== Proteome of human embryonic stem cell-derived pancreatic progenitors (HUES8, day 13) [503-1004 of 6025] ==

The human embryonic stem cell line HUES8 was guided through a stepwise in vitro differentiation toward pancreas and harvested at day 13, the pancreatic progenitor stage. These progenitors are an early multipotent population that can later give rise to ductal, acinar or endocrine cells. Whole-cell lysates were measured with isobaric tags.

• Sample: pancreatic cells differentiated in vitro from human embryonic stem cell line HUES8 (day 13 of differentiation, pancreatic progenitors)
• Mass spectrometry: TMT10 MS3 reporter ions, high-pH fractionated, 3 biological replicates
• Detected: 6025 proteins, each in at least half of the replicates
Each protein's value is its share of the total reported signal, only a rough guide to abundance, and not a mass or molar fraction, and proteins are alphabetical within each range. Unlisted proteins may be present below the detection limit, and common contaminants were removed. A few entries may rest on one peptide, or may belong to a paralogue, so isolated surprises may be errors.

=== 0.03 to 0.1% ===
Gene name	Protein id	Description
ACAT2	Q9BWD1	Acetyl-CoA acetyltransferase, cytosolic
ACIN1	Q9UKV3	Apoptotic chromatin condensation inducer in the nucleus
ACTR1A	P61163	Alpha-centractin
ADAR	P55265	Double-stranded RNA-specific adenosine deaminase
AGRN	O00468	Agrin
AHCYL1	O43865	S-adenosylhomocysteine hydrolase-like protein 1
AK2	P54819	Adenylate kinase 2, mitochondrial
ALDH6A1	Q02252	Methylmalonate-semialdehyde/malonate-semialdehyde dehydrogenase [acylating], mitochondrial
ALDH9A1	P49189	4-trimethylaminobutyraldehyde dehydrogenase
ANXA4	P09525	Annexin A4
AP2A1	O95782	AP-2 complex subunit alpha-1
AP3B1	O00203	AP-3 complex subunit beta-1
ARF4	P18085	ADP-ribosylation factor 4
ARL3	P36405	ADP-ribosylation factor-like protein 3
ATIC	P31939	Bifunctional purine biosynthesis protein ATIC
ATP5C1	ATP5C1	
ATP5J	ATP5J	
ATP6V1A	P38606	V-type proton ATPase catalytic subunit A
BASP1	P80723	Brain acid soluble protein 1
BCAP31	P51572	B-cell receptor-associated protein 31
BCLAF1	Q9NYF8	Bcl-2-associated transcription factor 1
CACYBP	Q9HB71	Calcyclin-binding protein
CAMK2D	Q13557	Calcium/calmodulin-dependent protein kinase type II subunit delta
CANX	P27824	Calnexin
CAPN1	P07384	Calpain-1 catalytic subunit
CAPRIN1	Q14444	Caprin-1
CAST	P20810	Calpastatin
CBS	P35520	Cystathionine beta-synthase
CBX1	P83916	Chromobox protein homolog 1
CCAR1	Q8IX12	Cell division cycle and apoptosis regulator protein 1
CHMP4B	Q9H444	Charged multivesicular body protein 4b
CIRBP	Q14011	Cold-inducible RNA-binding protein
COPG1	Q9Y678	Coatomer subunit gamma-1
COPS4	Q9BT78	COP9 signalosome complex subunit 4
CORO1B	Q9BR76	Coronin-1B
CPNE3	O75131	Copine-3
CS	O75390	Citrate synthase, mitochondrial
CTBP2	P56545	C-terminal-binding protein 2
CTNND1	O60716	Catenin delta-1
CTPS1	P17812	CTP synthase 1
DDX19A	Q9NUU7	ATP-dependent RNA helicase DDX19A
DDX23	Q9BUQ8	Probable ATP-dependent RNA helicase DDX23
DNAJA1	P31689	DnaJ homolog subfamily A member 1
DNM1L	O00429	Dynamin-1-like protein
DNM2	P50570	Dynamin-2
DPP3	Q9NY33	Dipeptidyl peptidase 3
DPYSL5	Q9BPU6	Dihydropyrimidinase-related protein 5
EEA1	Q15075	Early endosome antigen 1
EIF1AY	O14602	Eukaryotic translation initiation factor 1A, Y-chromosomal
EIF2S1	P05198	Eukaryotic translation initiation factor 2 subunit 1
EIF2S2	P20042	Eukaryotic translation initiation factor 2 subunit 2
EIF2S3	P41091	Eukaryotic translation initiation factor 2 subunit 3
EIF3E	P60228	Eukaryotic translation initiation factor 3 subunit E
EIF3I	Q13347	Eukaryotic translation initiation factor 3 subunit I
EIF3L	Q9Y262	Eukaryotic translation initiation factor 3 subunit L
EIF4G2	P78344	Eukaryotic translation initiation factor 4 gamma 2
EIF4H	Q15056	Eukaryotic translation initiation factor 4H
ENAH	Q8N8S7	Protein enabled homolog
EPPK1	P58107	Epiplakin
ERLIN2	O94905	Erlin-2
ETFA	P13804	Electron transfer flavoprotein subunit alpha, mitochondrial
FARSB	Q9NSD9	Phenylalanine--tRNA ligase beta subunit
FBL	P22087	rRNA 2'-O-methyltransferase fibrillarin
FDPS	P14324	Farnesyl pyrophosphate synthase
FKBP10	Q96AY3	Peptidyl-prolyl cis-trans isomerase FKBP10
FXR1	P51114	RNA-binding protein FXR1
G6PD	P11413	Glucose-6-phosphate 1-dehydrogenase
GAA	P10253	Lysosomal alpha-glucosidase
GARS	GARS	
GART	P22102	Trifunctional purine biosynthetic protein adenosine-3
GDI1	P31150	Rab GDP dissociation inhibitor alpha
GLRX3	O76003	Glutaredoxin-3
GLUD1	P00367	Glutamate dehydrogenase 1, mitochondrial
GMPS	P49915	GMP synthase [glutamine-hydrolyzing]
GNB1	P62873	Guanine nucleotide-binding protein G(I)/G(S)/G(T) subunit beta-1
GOT2	P00505	Aspartate aminotransferase, mitochondrial
H2AFY	H2AFY	
HADH	Q16836	Hydroxyacyl-coenzyme A dehydrogenase, mitochondrial
HADHB	P55084	Trifunctional enzyme subunit beta, mitochondrial
HARS	HARS	
HCFC1	P51610	Host cell factor 1
HDAC1	Q13547	Histone deacetylase 1
HMGA1	P17096	High mobility group protein HMG-I/HMG-Y
HMGB3	O15347	High mobility group protein B3
HMGCS1	Q01581	Hydroxymethylglutaryl-CoA synthase, cytoplasmic
HSD17B4	P51659	Peroxisomal multifunctional enzyme type 2
HSPG2	P98160	Basement membrane-specific heparan sulfate proteoglycan core protein
IARS	IARS	
ILF2	Q12905	Interleukin enhancer-binding factor 2
IMPDH2	P12268	Inosine-5'-monophosphate dehydrogenase 2
ITGB1	P05556	Integrin beta-1
JUP	P14923	Junction plakoglobin
LAMA1	P25391	Laminin subunit alpha-1
LIN28A	Q9H9Z2	Protein lin-28 homolog A
LRBA	P50851	Lipopolysaccharide-responsive and beige-like anchor protein
LRPAP1	P30533	Alpha-2-macroglobulin receptor-associated protein
LSM6	P62312	U6 snRNA-associated Sm-like protein LSm6
MAN2B1	O00754	Lysosomal alpha-mannosidase
MARS	MARS	
MCM4	P33991	DNA replication licensing factor MCM4
MCM5	P33992	DNA replication licensing factor MCM5
MLLT4	MLLT4	
MOV10	Q9HCE1	Helicase MOV-10
MPST	P25325	3-mercaptopyruvate sulfurtransferase
MSH6	P52701	DNA mismatch repair protein Msh6
MYL6B	P14649	Myosin light chain 6B
NAA15	Q9BXJ9	N-alpha-acetyltransferase 15, NatA auxiliary subunit
NACA	NACA	
NARS	NARS	
NPC2	P61916	NPC intracellular cholesterol transporter 2
NUDT21	O43809	Cleavage and polyadenylation specificity factor subunit 5
NUP93	Q8N1F7	Nuclear pore complex protein Nup93
P4HA1	P13674	Prolyl 4-hydroxylase subunit alpha-1
PACSIN2	Q9UNF0	Protein kinase C and casein kinase substrate in neurons protein 2
PAFAH1B3	Q15102	Platelet-activating factor acetylhydrolase IB subunit alpha1
PCMT1	P22061	Protein-L-isoaspartate(D-aspartate) O-methyltransferase
PDHB	P11177	Pyruvate dehydrogenase E1 component subunit beta, mitochondrial
PDLIM1	O00151	PDZ and LIM domain protein 1
PFDN1	O60925	Prefoldin subunit 1
PFKM	P08237	ATP-dependent 6-phosphofructokinase, muscle type
PGM1	P36871	Phosphoglucomutase-1
PGM3	O95394	Phosphoacetylglucosamine mutase
PKP2	Q99959	Plakophilin-2
PNN	Q9H307	Pinin
POLR2A	P24928	DNA-directed RNA polymerase II subunit RPB1
POLR2B	P30876	DNA-directed RNA polymerase II subunit RPB2
PPL	O60437	Periplakin
PPM1G	O15355	Protein phosphatase 1G
PPP1CA	P62136	Serine/threonine-protein phosphatase PP1-alpha catalytic subunit
PRDX3	P30048	Thioredoxin-dependent peroxide reductase, mitochondrial
PRDX5	P30044	Peroxiredoxin-5, mitochondrial
PREP	P48147	Prolyl endopeptidase
PRMT1	Q99873	Protein arginine N-methyltransferase 1
PRPF19	Q9UMS4	Pre-mRNA-processing factor 19
PRPF6	O94906	Pre-mRNA-processing factor 6
PSMA5	P28066	Proteasome subunit alpha type-5
PSMB1	P20618	Proteasome subunit beta type-1
PSMB6	P28072	Proteasome subunit beta type-6
PSMB7	Q99436	Proteasome subunit beta type-7
PSMD14	O00487	26S proteasome non-ATPase regulatory subunit 14
PSMD4	P55036	26S proteasome non-ATPase regulatory subunit 4
PSMD6	Q15008	26S proteasome non-ATPase regulatory subunit 6
PSME1	Q06323	Proteasome activator complex subunit 1
PSPC1	Q8WXF1	Paraspeckle component 1
RAD23B	P54727	UV excision repair protein RAD23 homolog B
RANBP1	P43487	Ran-specific GTPase-activating protein
RBM25	P49756	RNA-binding protein 25
RBM4	Q9BWF3	RNA-binding protein 4
RCN1	Q15293	Reticulocalbin-1
RNPEP	Q9H4A4	Aminopeptidase B
RPL15	P61313	Large ribosomal subunit protein eL15
RPL17	P18621	Large ribosomal subunit protein uL22
RPL18A	Q02543	Large ribosomal subunit protein eL20
RPL19	P84098	Large ribosomal subunit protein eL19
RPL23	P62829	Large ribosomal subunit protein uL14
RPL24	P83731	Large ribosomal subunit protein eL24
RPL27	P61353	Large ribosomal subunit protein eL27
RPL29	P47914	Large ribosomal subunit protein eL29
RPL31	P62899	Large ribosomal subunit protein eL31
RPL34	P49207	Large ribosomal subunit protein eL34
RPL35A	P18077	Large ribosomal subunit protein eL33
RPL36	Q9Y3U8	Large ribosomal subunit protein eL36
RPL37	P61927	Large ribosomal subunit protein eL37
RPS10	P46783	Small ribosomal subunit protein eS10
RPS13	P62277	Small ribosomal subunit protein uS15
RPS14	P62263	Small ribosomal subunit protein uS11
RPS23	P62266	Small ribosomal subunit protein uS12
RPS27A	P62979	Ubiquitin-ribosomal protein eS31 fusion protein
RPS7	P62081	Small ribosomal subunit protein eS7
SAP18	O00422	Histone deacetylase complex subunit SAP18
SCP2	P22307	Sterol carrier protein 2
SERBP1	Q8NC51	SERPINE1 mRNA-binding protein 1
SERPINB9	P50453	Serpin B9
SF3A3	Q12874	Splicing factor 3A subunit 3
SFN	P31947	14-3-3 protein sigma
SGTA	O43765	Small glutamine-rich tetratricopeptide repeat-containing protein alpha
SKP1	P63208	S-phase kinase-associated protein 1
SLC9A3R1	SLC9A3R1	
SNX6	Q9UNH7	Sorting nexin-6
SRI	P30626	Sorcin
SRSF2	Q01130	Serine/arginine-rich splicing factor 2
SRSF4	Q08170	Serine/arginine-rich splicing factor 4
SRSF7	Q16629	Serine/arginine-rich splicing factor 7
SSBP1	Q04837	Single-stranded DNA-binding protein, mitochondrial
STMN2	Q93045	Stathmin-2
SUB1	P53999	Activated RNA polymerase II transcriptional coactivator p15
TCEA1	P23193	Transcription elongation factor A protein 1
TCEB1	TCEB1	
TCEB2	TCEB2	
TCERG1	O14776	Transcription elongation regulator 1
TCOF1	Q13428	Treacle protein
THRAP3	Q9Y2W1	Thyroid hormone receptor-associated protein 3
THYN1	Q9P016	Thymocyte nuclear protein 1
TNPO1	Q92973	Transportin-1
TOP1	P11387	DNA topoisomerase 1
TP53BP1	Q12888	TP53-binding protein 1
TPP2	P29144	Tripeptidyl-peptidase 2
TROVE2	TROVE2	
TUBB2A	Q13885	Tubulin beta-2A chain
TXNDC12	O95881	Thioredoxin domain-containing protein 12
TXNDC17	Q9BRA2	Thioredoxin domain-containing protein 17
U2AF1	Q01081	Splicing factor U2AF 35 kDa subunit
UBA6	A0AVT1	Ubiquitin-like modifier-activating enzyme 6
UBE2L3	P68036	Ubiquitin-conjugating enzyme E2 L3
UBE2V1	Q13404	Ubiquitin-conjugating enzyme E2 variant 1
UBR4	Q5T4S7	E3 ubiquitin-protein ligase UBR4
USO1	O60763	General vesicular transport factor p115
USP14	P54578	Ubiquitin carboxyl-terminal hydrolase 14
VARS	VARS	
VBP1	P61758	Prefoldin subunit 3
VDAC1	P21796	Non-selective voltage-gated ion channel VDAC1
WARS	WARS	

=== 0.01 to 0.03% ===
Gene	Protein id	Protein name
AASS	Q9UDR5	Alpha-aminoadipic semialdehyde synthase, mitochondrial
ABCE1	P61221	ATP-binding cassette sub-family E member 1
ABCF1	Q8NE71	ATP-binding cassette sub-family F member 1
ACACA	Q13085	Acetyl-CoA carboxylase 1
ACADM	P11310	Medium-chain specific acyl-CoA dehydrogenase, mitochondrial
ACADVL	P49748	Very long-chain specific acyl-CoA dehydrogenase, mitochondrial
ACO1	P21399	Cytoplasmic aconitate hydratase
ACOT7	O00154	Cytosolic acyl coenzyme A thioester hydrolase
ACTL6A	O96019	Actin-like protein 6A
AGL	P35573	Glycogen debranching enzyme
AIFM1	O95831	Apoptosis-inducing factor 1, mitochondrial
AIMP1	Q12904	Aminoacyl tRNA synthase complex-interacting multifunctional protein 1
AK3	Q9UIJ7	GTP:AMP phosphotransferase AK3, mitochondrial
ALDH2	P05091	Aldehyde dehydrogenase, mitochondrial
ALDH3A2	P51648	Aldehyde dehydrogenase family 3 member A2
ANXA11	P50995	Annexin A11
AP1B1	Q10567	AP-1 complex subunit beta-1
AP2A2	O94973	AP-2 complex subunit alpha-2
APEH	P13798	Acylamino-acid-releasing enzyme
APPL2	Q8NEU8	DCC-interacting protein 13-beta
APRT	P07741	Adenine phosphoribosyltransferase
ARF1	P84077	ADP-ribosylation factor 1
ARGLU1	Q9NWB6	Arginine and glutamate-rich protein 1
ARID1A	O14497	AT-rich interactive domain-containing protein 1A
ARPC1A	Q92747	Actin-related protein 2/3 complex subunit 1A
ARPC1B	O15143	Actin-related protein 2/3 complex subunit 1B
ARPC3	O15145	Actin-related protein 2/3 complex subunit 3
ASAH1	Q13510	Acid ceramidase
ATXN10	Q9UBB4	Ataxin-10
ATXN2L	Q8WWM7	Ataxin-2-like protein
BDH2	Q9BUT1	Dehydrogenase/reductase SDR family member 6
BLMH	Q13867	Bleomycin hydrolase
BOLA2	Q9H3K6	BolA-like protein 2
BRD4	O60885	Bromodomain-containing protein 4
BUB3	O43684	Mitotic checkpoint protein BUB3
C21orf33	C21orf33	
CCDC6	Q16204	Coiled-coil domain-containing protein 6
CD59	P13987	CD59 glycoprotein
CDC42	P60953	Cell division control protein 42 homolog
CDC5L	Q99459	Cell division cycle 5-like protein
CELF1	Q92879	CUGBP Elav-like family member 1
CHCHD3	Q9NX63	MICOS complex subunit MIC19
CLIC4	Q9Y696	Chloride intracellular channel protein 4
CNOT1	A5YKK6	CCR4-NOT transcription complex subunit 1
CNP	P09543	2',3'-cyclic-nucleotide 3'-phosphodiesterase
CNPY2	Q9Y2B0	Protein canopy homolog 2
COTL1	Q14019	Coactosin-like protein
COX5A	P20674	Cytochrome c oxidase subunit 5A, mitochondrial
CPNE1	Q99829	Copine-1
CPSF6	Q16630	Cleavage and polyadenylation specificity factor subunit 6
CPSF7	Q8N684	Cleavage and polyadenylation specificity factor subunit 7
CRKL	P46109	Crk-like protein
CRMP1	Q14194	Dihydropyrimidinase-related protein 1
CRYZ	Q08257	Quinone oxidoreductase
CSNK2A1	P68400	Casein kinase II subunit alpha
CSRP2	Q16527	Cysteine and glycine-rich protein 2
CTSA	P10619	Lysosomal protective protein
CUL3	Q13618	Cullin-3
CUL4B	Q13620	Cullin-4B
DBI	P07108	Acyl-CoA-binding protein
DBNL	Q9UJU6	Drebrin-like protein
DDX42	Q86XP3	ATP-dependent RNA helicase DDX42
DDX6	P26196	Probable ATP-dependent RNA helicase DDX6
DEK	P35659	Protein DEK
DIAPH1	O60610	Protein diaphanous homolog 1
DLAT	P10515	Dihydrolipoyllysine-residue acetyltransferase component of pyruvate dehydrogenase complex, mitochondrial
DNAJA2	O60884	DnaJ homolog subfamily A member 2
DNAJB1	P25685	DnaJ homolog subfamily B member 1
DNAJB11	Q9UBS4	DnaJ homolog subfamily B member 11
DNAJC10	Q8IXB1	DnaJ homolog subfamily C member 10
DNAJC3	Q13217	DnaJ homolog subfamily C member 3
DNAJC7	Q99615	DnaJ homolog subfamily C member 7
DNAJC9	Q8WXX5	DnaJ homolog subfamily C member 9
DPYSL4	O14531	Dihydropyrimidinase-related protein 4
DTYMK	P23919	Thymidylate kinase
DYNC1I2	Q13409	Cytoplasmic dynein 1 intermediate chain 2
DYNC1LI1	Q9Y6G9	Cytoplasmic dynein 1 light intermediate chain 1
DYNC1LI2	O43237	Cytoplasmic dynein 1 light intermediate chain 2
EIF3D	O15371	Eukaryotic translation initiation factor 3 subunit D
EIF3F	O00303	Eukaryotic translation initiation factor 3 subunit F
EIF3J	O75822	Eukaryotic translation initiation factor 3 subunit J
EIF4B	P23588	Eukaryotic translation initiation factor 4B
EIF4E	P06730	Eukaryotic translation initiation factor 4E
EIF5	P55010	Eukaryotic translation initiation factor 5
EIF5B	O60841	Eukaryotic translation initiation factor 5B
EML4	Q9HC35	Echinoderm microtubule-associated protein-like 4
ERO1L	ERO1L	
ESD	P10768	S-formylglutathione hydrolase
ESYT1	Q9BSJ8	Extended synaptotagmin-1
ETF1	P62495	Eukaryotic peptide chain release factor subunit 1
ETFB	P38117	Electron transfer flavoprotein subunit beta
FAM136A	Q96C01	Protein FAM136A
FAM98B	Q52LJ0	Protein FAM98B
FEN1	P39748	Flap endonuclease 1
FNBP1L	Q5T0N5	Formin-binding protein 1-like
FUBP3	Q96I24	Far upstream element-binding protein 3
GGCT	O75223	Gamma-glutamylcyclotransferase
GLB1	P16278	Beta-galactosidase
GMFB	P60983	Glia maturation factor beta
GNPDA1	P46926	Glucosamine-6-phosphate deaminase 1
GNS	P15586	N-acetylglucosamine-6-sulfatase
GOLGB1	Q14789	Golgin subfamily B member 1
GOT1	P17174	Aspartate aminotransferase, cytoplasmic
GPD2	P43304	Glycerol-3-phosphate dehydrogenase, mitochondrial
GRB2	P62993	Growth factor receptor-bound protein 2
GRN	P28799	Progranulin
GSR	P00390	Glutathione reductase, mitochondrial
GSTM3	P21266	Glutathione S-transferase Mu 3
HDAC2	Q92769	Histone deacetylase 2
HGS	O14964	Hepatocyte growth factor-regulated tyrosine kinase substrate
HN1L	HN1L	
HNRPLL	HNRPLL	
HP1BP3	Q5SSJ5	Heterochromatin protein 1-binding protein 3
HSPA6	P17066	Heat shock 70 kDa protein 6
HSPB1	P04792	Heat shock protein beta-1
IARS2	Q9NSE4	Isoleucine--tRNA ligase, mitochondrial
IDE	P14735	Insulin-degrading enzyme
IK	Q13123	Protein Red
IPO7	O95373	Importin-7
IPO9	Q96P70	Importin-9
IST1	P53990	IST1 homolog
KDM1A	O60341	Lysine-specific histone demethylase 1A
KPNA2	P52292	Importin subunit alpha-1
LAMP1	P11279	Lysosome-associated membrane glycoprotein 1
LEPRE1	LEPRE1	
LIMA1	Q9UHB6	LIM domain and actin-binding protein 1
LONP1	P36776	Lon protease homolog, mitochondrial
LPP	Q93052	Lipoma-preferred partner
LRP1	Q07954	Prolow-density lipoprotein receptor-related protein 1
LRRC47	Q8N1G4	Leucine-rich repeat-containing protein 47
LRRC59	Q96AG4	Leucine-rich repeat-containing protein 59
LUC7L3	O95232	Luc7-like protein 3
MAGED2	Q9UNF1	Melanoma-associated antigen D2
MAGOH	P61326	Protein mago nashi homolog
MAP1S	Q66K74	Microtubule-associated protein 1S
MAPK1	P28482	Mitogen-activated protein kinase 1
MARCKS	P29966	Myristoylated alanine-rich C-kinase substrate
MGEA5	MGEA5	
MTTP	P55157	Microsomal triglyceride transfer protein large subunit
MYDGF	Q969H8	Myeloid-derived growth factor
MYEF2	Q9P2K5	Myelin expression factor 2
NAMPT	P43490	Nicotinamide phosphoribosyltransferase
NOMO2	Q5JPE7	BOS complex subunit NOMO2
NOP56	O00567	Nucleolar protein 56
NPLOC4	Q8TAT6	Nuclear protein localization protein 4 homolog
NSF	P46459	Vesicle-fusing ATPase
NSUN2	Q08J23	RNA cytosine C(5)-methyltransferase NSUN2
NT5C2	P49902	Cytosolic purine 5'-nucleotidase
NUCB1	Q02818	Nucleobindin-1
NUCB2	P80303	Nucleobindin-2
NUDT5	Q9UKK9	ADP-sugar pyrophosphatase
NUP205	Q92621	Nuclear pore complex protein Nup205
NUP98	P52948	Nuclear pore complex protein Nup98-Nup96
OGDH	Q02218	2-oxoglutarate dehydrogenase complex component E1
OPA1	O60313	Dynamin-like GTPase OPA1, mitochondrial
OSBP	P22059	Oxysterol-binding protein 1
PABPN1	Q86U42	Polyadenylate-binding protein 2
PAK1	Q13153	Serine/threonine-protein kinase PAK 1
PAK2	Q13177	Serine/threonine-protein kinase PAK 2
PCBP2	Q15366	Poly(rC)-binding protein 2
PCNP	Q8WW12	PEST proteolytic signal-containing nuclear protein
PDCD5	O14737	Programmed cell death protein 5
PDHA1	P08559	Pyruvate dehydrogenase E1 component subunit alpha, somatic form, mitochondrial
PDS5A	Q29RF7	Sister chromatid cohesion protein PDS5 homolog A
PFAS	O15067	Phosphoribosylformylglycinamidine synthase
PFDN5	Q99471	Prefoldin subunit 5
PFDN6	O15212	Prefoldin subunit 6
PFKL	P17858	ATP-dependent 6-phosphofructokinase, liver type
PFKP	Q01813	ATP-dependent 6-phosphofructokinase, platelet type
PGLS	O95336	6-phosphogluconolactonase
PHF5A	Q7RTV0	PHD finger-like domain-containing protein 5A
PHPT1	Q9NRX4	14 kDa phosphohistidine phosphatase
PITPNB	P48739	Phosphatidylinositol transfer protein beta isoform
PLIN3	O60664	Perilipin-3
PLOD1	Q02809	Procollagen-lysine,2-oxoglutarate 5-dioxygenase 1
PNP	P00491	Purine nucleoside phosphorylase
PPID	Q08752	Peptidyl-prolyl cis-trans isomerase D
PPIL1	Q9Y3C6	Peptidyl-prolyl cis-trans isomerase-like 1
PPP1R12A	O14974	Protein phosphatase 1 regulatory subunit 12A
PPP2R2A	P63151	Serine/threonine-protein phosphatase 2A 55 kDa regulatory subunit B alpha isoform
PPP5C	P53041	Serine/threonine-protein phosphatase 5
PPT1	P50897	Palmitoyl-protein thioesterase 1
PRCP	P42785	Lysosomal Pro-X carboxypeptidase
PRDX4	Q13162	Peroxiredoxin-4
PRKAR2A	P13861	cAMP-dependent protein kinase type II-alpha regulatory subunit
PRMT5	O14744	Protein arginine N-methyltransferase 5
PRPF4	O43172	U4/U6 small nuclear ribonucleoprotein Prp4
PRPF40A	O75400	Pre-mRNA-processing factor 40 homolog A
PRRC1	Q96M27	Protein PRRC1
PRRC2C	Q9Y520	Protein PRRC2C
PSMA2	P25787	Proteasome subunit alpha type-2
PSMB2	P49721	Proteasome subunit beta type-2
PSMB3	P49720	Proteasome subunit beta type-3
PSMD7	P51665	26S proteasome non-ATPase regulatory subunit 7
PTGR1	Q14914	Prostaglandin reductase 1
PTMA	P06454	Prothymosin alpha
PTMS	P20962	Parathymosin
PXDN	Q92626	Peroxidasin homolog
QPRT	Q15274	Nicotinate-nucleotide pyrophosphorylase [carboxylating]
RAB2A	P61019	Ras-related protein Rab-2A
RAB7A	P51149	Ras-related protein Rab-7a
RAC1	P63000	Ras-related C3 botulinum toxin substrate 1
RAP1B	P61224	Ras-related protein Rap-1b
RBM12	Q9NTZ6	RNA-binding protein 12
RBM39	Q14498	RNA-binding protein 39
RECQL	P46063	ATP-dependent DNA helicase Q1
RNH1	P13489	Ribonuclease inhibitor
ROCK1	Q13464	Rho-associated protein kinase 1
RPL18	Q07020	Large ribosomal subunit protein eL18
RPL27A	P46776	Large ribosomal subunit protein uL15
RPL35	P42766	Large ribosomal subunit protein uL29
RPL36A-HNRNPH2	RPL36A-HNRNPH2	
RPS20	P60866	Small ribosomal subunit protein uS10
RPS21	P63220	Small ribosomal subunit protein eS21
RPS24	P62847	Small ribosomal subunit protein eS24
RPS25	P62851	Small ribosomal subunit protein eS25
RPS6KA3	P51812	Ribosomal protein S6 kinase alpha-3
RRM1	P23921	Ribonucleoside-diphosphate reductase large subunit
S100A10	P60903	Protein S100-A10
SAR1A	Q9NR31	Small COPII coat GTPase SAR1A
SART3	Q15020	Spliceosome associated factor 3, U4/U6 recycling protein
SCFD1	Q8WVM8	Sec1 family domain-containing protein 1
SCRN1	Q12765	Secernin-1
SDHA	P31040	Succinate dehydrogenase [ubiquinone] flavoprotein subunit, mitochondrial
SEC23A	Q15436	Protein transport protein Sec23A
SF1	Q15637	Splicing factor 1
SH3PXD2B	A1X283	SH3 and PX domain-containing protein 2B
SKIV2L2	SKIV2L2	
SLC25A24	Q6NUK1	Mitochondrial adenyl nucleotide antiporter SLC25A24
SLC25A3	Q00325	Solute carrier family 25 member 3
SLC3A2	P08195	Amino acid transporter heavy chain SLC3A2
SLK	Q9H2G2	STE20-like serine/threonine-protein kinase
SMAP	O00193	Small acidic protein
SMARCA4	P51532	SWI/SNF-related matrix-associated actin-dependent regulator of chromatin subfamily A member 4
SMARCE1	Q969G3	SWI/SNF-related matrix-associated actin-dependent regulator of chromatin subfamily E member 1
SMC2	O95347	Structural maintenance of chromosomes protein 2
SMC4	Q9NTJ3	Structural maintenance of chromosomes protein 4
SMCHD1	A6NHR9	Structural maintenance of chromosomes flexible hinge domain-containing protein 1
SMS	P52788	Spermine synthase
SMU1	Q2TAY7	WD40 repeat-containing protein SMU1
SNRPA	P09012	U1 small nuclear ribonucleoprotein A
SNRPA1	P09661	U2 small nuclear ribonucleoprotein A'
SNRPD3	P62318	Small nuclear ribonucleoprotein Sm D3
SNRPE	P62304	Small nuclear ribonucleoprotein E
SNW1	Q13573	SNW domain-containing protein 1
SOD1	P00441	Superoxide dismutase [Cu-Zn]
SON	P18583	Protein SON
SRP54	P61011	Signal recognition particle subunit SRP54
SRP68	Q9UHB9	Signal recognition particle subunit SRP68
SRP72	O76094	Signal recognition particle subunit SRP72
SRSF10	O75494	Serine/arginine-rich splicing factor 10
SRSF5	Q13243	Serine/arginine-rich splicing factor 5
STK26	Q9P289	Serine/threonine-protein kinase 26
SUCLA2	Q9P2R7	Succinate--CoA ligase [ADP-forming] subunit beta, mitochondrial
SUCLG1	P53597	Succinate--CoA ligase [ADP/GDP-forming] subunit alpha, mitochondrial
SUGT1	Q9Y2Z0	Protein SGT1 homolog
SUMO1	P63165	Small ubiquitin-related modifier 1
SWAP70	Q9UH65	Switch-associated protein 70
TBCB	Q99426	Tubulin-folding cofactor B
THOP1	P52888	Thimet oligopeptidase
TLN2	Q9Y4G6	Talin-2
TMOD3	Q9NYL9	Tropomodulin-3
TMPO	TMPO	
TOMM70A	TOMM70A	
TPM2	P07951	Tropomyosin beta chain
TRAP1	Q12931	Heat shock protein 75 kDa, mitochondrial
TSN	Q15631	Translin
TXLNA	P40222	Alpha-taxilin
TXNL1	O43396	Thioredoxin-like protein 1
TXNRD1	Q16881	Thioredoxin reductase 1, cytoplasmic
U2SURP	O15042	U2 snRNP-associated SURP motif-containing protein
UBAP2L	Q14157	Ubiquitin-associated protein 2-like
UBE2K	P61086	Ubiquitin-conjugating enzyme E2 K
UNC45A	Q9H3U1	Protein unc-45 homolog A
UQCRC1	P31930	Cytochrome b-c1 complex subunit 1, mitochondrial
UQCRC2	P22695	Cytochrome b-c1 complex subunit 2, mitochondrial
USP10	Q14694	Ubiquitin carboxyl-terminal hydrolase 10
USP9X	Q93008	Ubiquitin carboxyl-terminal hydrolase 9X
VAPA	Q9P0L0	Vesicle-associated membrane protein-associated protein A
VASP	P50552	Vasodilator-stimulated phosphoprotein
VDAC2	P45880	Non-selective voltage-gated ion channel VDAC2
VPS29	Q9UBQ0	Vacuolar protein sorting-associated protein 29
VPS35	Q96QK1	Vacuolar protein sorting-associated protein 35
WDR82	Q6UXN9	WD repeat-containing protein 82
XPNPEP1	Q9NQW7	Xaa-Pro aminopeptidase 1
XRN2	Q9H0D6	5'-3' exoribonuclease 2
YBX1	P67809	Y-box-binding protein 1
YLPM1	P49750	YLP motif-containing protein 1
YTHDF2	Q9Y5A9	YTH domain-containing family protein 2
YWHAB	P31946	14-3-3 protein beta/alpha